**Homo sapiens NHP2L1, NHP2-like protein 1**

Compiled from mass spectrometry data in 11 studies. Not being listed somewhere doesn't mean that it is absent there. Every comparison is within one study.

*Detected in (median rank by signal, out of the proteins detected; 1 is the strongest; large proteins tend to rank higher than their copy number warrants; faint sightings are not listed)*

peripheral blood leukocytes  no. 210 of 4100 (1 study)
RPMI 8226 cells  no. 270 of 1600 (1 study)
Hs 578T cells  no. 990 of 5800 (1 study)
proximal tubular epithelial cells  no. 1100 of 6400 (1 study)
BT-20 cells  no. 1600 of 8100 (1 study)
JSQ-3 cells  no. 990 of 3300 (1 study)
SQ20B cells  no. 1300 of 3200 (1 study)
ARPE-19 cells  no. 2600 of 8300 (1 study)
SCC61 cells  no. 1800 of 3300 (1 study)
prefrontal cortex  no. 3100 of 8500 (1 study)
neutrophils  no. 1900 of 2900 (1 study)
iPSC-derived microglia  no. 3100 of 6500 (1 study)
SUM159PT cells  no. 3900 of 7200 (1 study)

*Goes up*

aneurysm tissue without thrombus vs control aorta [infrarenal abdominal aorta tissue from human adults]: 3.1x (n=5)